Putative nucleotidyltransferase MAB21L1 (Mab21l1), Mus musculus

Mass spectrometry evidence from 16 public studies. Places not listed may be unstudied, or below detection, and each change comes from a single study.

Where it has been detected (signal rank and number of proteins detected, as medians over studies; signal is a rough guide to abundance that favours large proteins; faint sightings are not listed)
* neural retina: no. 1500 of 6200 (2 studies, 1400 to 1600)
* GT1-7 cells: no. 1500 of 3700 (1 study)
* retina: no. 2100 of 5300 (6 studies, 1400 to 2900)
* cerebellum: no. 2300 of 6000 (3 studies, 770 to 4200)
* brain: no. 6100 of 9400 (3 studies, 4600 to 6500)

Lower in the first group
* cultured primary mouse mast cells; IgE and IL-33 vs untreated: 1.9-fold (n=4)
* cultured primary mouse mast cells; IL-4 and IL-33 vs untreated: 2-fold (n=4)
* cultured primary mouse mast cells; IgE, IL-4 and IL-33 vs untreated: 2.1-fold (n=4)